## Secreted proteins of Acinetobacter baumannii clinical isolate UPAB1 grown in M9 medium with casamino acids (1 to 204 of 819)

Wild-type UPAB1, a recent multidrug-resistant urinary clinical isolate of Acinetobacter baumannii, was grown to mid-log phase in M9 minimal medium with casamino acids. The culture supernatant was filter-sterilized and concentrated with a 10-kDa cutoff to collect extracellular proteins. The study used this secretome as the baseline for identifying proteins exported by the strain's two type I secretion systems. These systems are ABC transporter–based machines that move unfolded effectors directly from the cytoplasm to the outside of the cell.

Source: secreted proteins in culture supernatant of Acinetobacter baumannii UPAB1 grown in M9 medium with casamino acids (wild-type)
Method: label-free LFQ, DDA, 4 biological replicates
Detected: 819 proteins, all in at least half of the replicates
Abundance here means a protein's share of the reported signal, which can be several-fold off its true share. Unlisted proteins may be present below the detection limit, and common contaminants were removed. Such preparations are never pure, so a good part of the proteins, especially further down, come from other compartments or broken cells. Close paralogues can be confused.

Id,Protein name,Share (%),Seen in
QCR55377.1,ADC family extended-spectrum class C beta-lactamase,9.8,4/4
QCR55205.1,hypothetical protein D1G37_00700,7.2,4/4
A1S_2084,chorismate mutase,4.5,4/4
A1S_2230,Uncharacterized protein,4,4/4
omp38,Outer membrane protein Omp38,2.5,4/4
A1S_2434,Putative signal peptide,2.5,4/4
QCR58269.1,TPR repeat containing exported protein,2.1,4/4
QCR56933.1,protein FilF,2,4/4
QCR56814.1,carbapenem-hydrolyzing class D beta-lactamase OXA-23,1.9,4/4
QCR55361.1,alpha/beta hydrolase,1.8,4/4
QCR58705.1,MBL fold metallo-hydrolase (plasmid),1.6,4/4
A1S_1679,Putative signal peptide,1.5,4/4
QCR55094.1,hypothetical protein D1G37_00090,1.4,4/4
A1S_0884,Putative outer membrane protein,1.3,4/4
A1S_1233,,1.3,4/4
A1S_1466,Glutaminase-asparaginase,1.3,4/4
A1S_1490,Glutamate/aspartate transport protein,1.2,4/4
tolB,Tol-Pal system beta propeller repeat protein TolB,1.2,4/4
acpP,Acyl carrier protein,1.2,4/4
A1S_2343,superoxide dismutase,1,4/4
A1S_3745,,1,4/4
A1S_3043,hypothetical protein D1G37_04720,1,3/4
QCR57824.1,polyisoprenoid-binding protein,0.99,4/4
A1S_1968,Putative outer membrane protein (OmpH),0.94,4/4
A1S_2543,Putative membrane protein,0.92,4/4
A1S_2861,Putative signal peptide,0.9,4/4
QCR58064.1,,0.86,4/4
A1S_0781,,0.79,4/4
A1S_1951,,0.76,4/4
A1S_1383,hypothetical protein D1G37_14675,0.74,4/4
A1S_0965,,0.74,4/4
QCR58330.1,metalloendopeptidase CpaA,0.68,4/4
QCR57848.1,peptidylprolyl isomerase,0.62,4/4
A1S_3143,Superoxide dismutase,0.62,4/4
A1S_1462,,0.62,4/4
A1S_1879,Uncharacterized protein,0.6,4/4
A1S_2109,Peptidyl-prolyl cis-trans isomerase,0.58,4/4
A1S_2525,Putative serine protease,0.57,4/4
A1S_0748,Two-component regulatory activator (OmpR family),0.57,4/4
A1S_2599,Uncharacterized protein,0.56,4/4
A1S_1655,,0.5,4/4
A1S_0493,Carboxy-terminal protease,0.5,4/4
A1S_3343,DUF2147 domain-containing protein,0.49,4/4
QCR55872.1,hypothetical protein D1G37_04400,0.49,4/4
A1S_1321,,0.44,4/4
QCR58536.1,outer membrane protein assembly factor BamA,0.43,4/4
QCR57146.1,hypothetical protein D1G37_11695,0.43,4/4
A1S_1180,Putative Zn-dependent protease with chaperone function,0.43,4/4
A1S_0047,Peptidyl-prolyl cis-trans isomerase,0.41,4/4
A1S_2123,,0.4,4/4
tuf1,Elongation factor Tu,0.39,4/4
A1S_1139,Putative signal peptide,0.36,4/4
QCR55548.1,CSLREA domain-containing protein,0.36,4/4
A1S_2183,Putative signal peptide,0.36,4/4
A1S_2662,,0.35,4/4
ndk,Nucleoside diphosphate kinase,0.35,4/4
A1S_2924,Putative Rhodanese-related sulfurtransferase,0.34,4/4
A1S_2957,,0.34,4/4
A1S_1027,META domain-containing protein,0.33,4/4
A1S_2786,Putative signal peptide,0.33,4/4
A1S_3124,Putative signal peptide,0.33,4/4
A1S_0606,Thioredoxin,0.32,4/4
QCR58434.1,lytic murein transglycosylase,0.32,4/4
bamB,Outer membrane protein assembly factor BamB,0.31,4/4
A1S_2432,Lipoprotein,0.3,4/4
A1S_3034,,0.3,4/4
A1S_0009,RND transporter,0.3,4/4
A1S_0159,glutathione peroxidase,0.29,4/4
A1S_2259,Putative signal peptide,0.28,4/4
A1S_0005,,0.27,4/4
QCR58428.1,hypothetical protein D1G37_06460,0.27,4/4
A1S_2052,lactonase family protein,0.27,4/4
A1S_2655,Uncharacterized protein,0.26,4/4
A1S_3786,Uncharacterized protein,0.26,4/4
QCR55390.1,TonB-dependent siderophore receptor,0.25,4/4
A1S_2595,Peptidoglycan-associated lipoprotein,0.25,4/4
A1S_2756,Putative esterase,0.24,4/4
A1S_3026,ribonuclease I,0.24,4/4
A1S_1050,,0.24,4/4
A1S_1662,,0.24,4/4
A1S_2987,Putative lipoprotein,0.24,4/4
QCR55821.1,TonB-dependent receptor,0.23,4/4
QCR58484.1,Iron siderophore receptor protein,0.21,4/4
A1S_2602,,0.21,4/4
A1S_2261,Putative cold shock protein,0.21,4/4
A1S_0474,Putative ferric siderophore receptor protein,0.21,4/4
A1S_3027,Putative lytic murein transglycosylase soluble,0.2,4/4
QCR57948.1,TonB-dependent siderophore receptor,0.2,4/4
A1S_0999,,0.2,4/4
A1S_2809,Bacteriolytic lipoprotein entericidin B,0.2,4/4
A1S_2371,Uncharacterized protein,0.2,4/4
QCR56051.1,Type IV pilin PilA,0.2,4/4
A1S_3493,Uncharacterized protein,0.19,4/4
A1S_2455,,0.19,4/4
QCR56718.1,DUF1311 domain-containing protein,0.18,4/4
A1S_3268,Uncharacterized protein,0.18,4/4
rplL,Large ribosomal subunit protein bL12,0.17,4/4
A1S_0980,TonB-dependent siderophore receptor,0.17,4/4
A1S_3297,,0.17,4/4
A,,0.17,4/4
A1S_2955,Peptidyl-prolyl cis-trans isomerase,0.16,4/4
mdh,Malate dehydrogenase,0.16,4/4
A1S_1937,Glutaredoxin,0.16,4/4
QCR56556.1,D-alanyl-D-alanine endopeptidase,0.16,4/4
A1S_2737,,0.16,4/4
QCR55428.1,BapA prefix-like domain-containing protein,0.16,4/4
greA,Transcription elongation factor GreA,0.15,4/4
A1S_2470,,0.15,4/4
A1S_2825,Putative thiol:disulphide interchange protein (DsbC-like),0.15,4/4
efp,Elongation factor P,0.15,4/4
A1S_2885,,0.15,4/4
QCR58359.1,TonB-dependent receptor,0.15,4/4
QCR55997.1,DUF1311 domain-containing protein,0.14,4/4
A1S_0529,Glutaredoxin,0.14,4/4
QCR55254.1,hemagglutinin,0.14,4/4
fusA,Elongation factor G,0.14,4/4
QCR58050.1,hypothetical protein D1G37_16650,0.14,4/4
A1S_2951,Putative sulfide dehydrogenase,0.14,4/4
A1S_3626,Uncharacterized protein,0.14,4/4
frr,Ribosome-recycling factor,0.13,4/4
A1S_3654,,0.13,4/4
tsf,Elongation factor Ts,0.13,4/4
A1S_1921,,0.13,4/4
A1S_0469,Uncharacterized protein,0.13,4/4
A1S_0037,Thiol:disulfide interchange protein,0.12,4/4
A1S_1205,Alkyl hydroperoxide reductase C22 subunit,0.12,4/4
QCR57559.1,hypothetical protein D1G37_14000,0.12,4/4
A1S_3459,Uncharacterized protein,0.12,4/4
ppnP,Pyrimidine/purine nucleoside phosphorylase,0.12,4/4
A1S_0983,,0.11,4/4
rpmC,Large ribosomal subunit protein uL29,0.11,2/4
quiver,,0.1,4/4
A1S_0645,Uncharacterized protein,0.1,4/4
A1S_0125,Uncharacterized protein,0.1,4/4
A1S_3430,Putative dienelactone hydrolase,0.1,4/4
A1S_1610,Zn-dependent oligopeptidase,0.1,4/4
A1S_0390,HopJ type III effector protein,0.099,4/4
A1S_0231,S41 family peptidase,0.094,4/4
A1S_3433,,0.094,4/4
QCR58485.1,DUF560 domain-containing protein,0.093,4/4
A1S_2012,Putative signal peptide,0.092,4/4
A1S_2672,,0.09,4/4
A1S_3627,,0.09,4/4
A1S_3024,Uncharacterized protein,0.089,4/4
A1S_2074,,0.089,4/4
A1S_2729,Outer-membrane lipoprotein carrier protein,0.088,4/4
QCR55572.1,electron transfer flavoprotein subunit alpha,0.088,4/4
A1S_3350,Uncharacterized protein,0.088,4/4
QCR55711.1,hypothetical protein D1G37_03515,0.086,4/4
adk,Adenylate kinase,0.085,4/4
A1S_2285,Uncharacterized protein,0.084,4/4
A1S_0292,Putative outer membrane protein W,0.082,4/4
QCR57148.1,biliverdin-producing heme oxygenase,0.081,4/4
A1S_0820,Putative peptidoglycan-binding LysM,0.081,4/4
A1S_2600,Uncharacterized protein,0.081,4/4
A1S_0301,Uncharacterized protein,0.08,4/4
pgk,Phosphoglycerate kinase,0.078,4/4
A1S_0065,Putative UDP-glucose 4-epimerase,0.077,4/4
A1S_2925,YajQ family cyclic di-GMP-binding protein,0.076,4/4
A1S_3428,,0.076,4/4
A1S_1042,Uncharacterized protein,0.075,4/4
groES,Co-chaperonin GroES,0.073,4/4
A1S_1954,S8 family peptidase,0.071,4/4
QCR58265.1,Fels-1 Prophage Protein-like,0.069,4/4
A1S_2996,Hypothetical signal peptide protein,0.069,4/4
A1S_0178,Uncharacterized protein,0.068,4/4
A1S_0419,Uncharacterized protein,0.067,4/4
rplY,Large ribosomal subunit protein bL25,0.067,4/4
QCR56193.1,"pyruvate dehydrogenase (acetyl-transferring), homodimeric type",0.067,4/4
QCR57438.1,hypothetical protein D1G37_13350,0.065,4/4
A1S_0617,Uncharacterized protein,0.063,4/4
A1S_2628,Electron transfer flavoprotein beta-subunit,0.061,4/4
rpsG,Small ribosomal subunit protein uS7,0.06,4/4
A1S_0684,Putative toluene tolerance protein Ttg2F,0.059,4/4
sucC,Succinate--CoA ligase [ADP-forming] subunit beta,0.059,4/4
QCR55092.1,"Type I secretion system 2, secreted agglutinin RTX",0.057,4/4
QCR58378.1,hypothetical protein D1G37_00120,0.057,4/4
A1S_2880,Putative signal peptide,0.056,4/4
A1S_3329,,0.056,4/4
A1S_2820,Uncharacterized protein,0.056,4/4
eno,Enolase,0.055,4/4
A1S_1882,,0.054,4/4
QCR57134.1,hypothetical protein D1G37_11625,0.053,4/4
A1S_2426,Lactoylglutathione lyase,0.052,4/4
QCR56189.1,TonB-dependent siderophore receptor,0.051,4/4
QCR57611.1,hypothetical protein D1G37_14285,0.051,4/4
groEL,Chaperonin GroEL,0.051,4/4
A1S_3269,hypothetical protein D1G37_05945,0.051,4/4
A1S_3808,,0.051,4/4
A1S_2849,carbohydrate porin,0.051,4/4
A1S_2289,Putative signal peptide,0.05,4/4
A1S_3637,hypothetical protein D1G37_13335,0.05,4/4
QCR55728.1,long-chain fatty acid transporter,0.05,4/4
A1S_3342,Putative arsenate reductase,0.049,4/4
rplW,Large ribosomal subunit protein uL23,0.049,4/4
A1S_1264,,0.049,4/4
A1S_3714,Uncharacterized protein,0.048,3/4
A1S_3812,Uncharacterized protein,0.048,3/4
rpmB,Large ribosomal subunit protein bL28,0.048,4/4
QCR58419.1,Type IV fimbrial biogenesis protein PilY1,0.048,4/4
A1S_3125,Putative signal peptide,0.047,4/4
QCR55543.1,hypothetical protein D1G37_02570,0.047,4/4
A1S_3750,Uncharacterized protein,0.047,4/4
A1S_3110,,0.047,4/4

The most abundant proteins include the chromosomal ADC class C beta-lactamase and the OXA-23 carbapenemase, Omp38 (OmpA), TolB, superoxide dismutases, peptidyl-prolyl isomerases and the secreted metalloendopeptidase CpaA. The values are each protein's share of total secretome intensity, not absolute amounts. This mix of periplasmic, outer-membrane and truly exported proteins is typical of Gram-negative culture supernatants, which also carry outer membrane vesicles. Some cytoplasmic proteins such as elongation factor Tu, acyl carrier protein and ribosomal proteins are also detected, most likely released by cell lysis.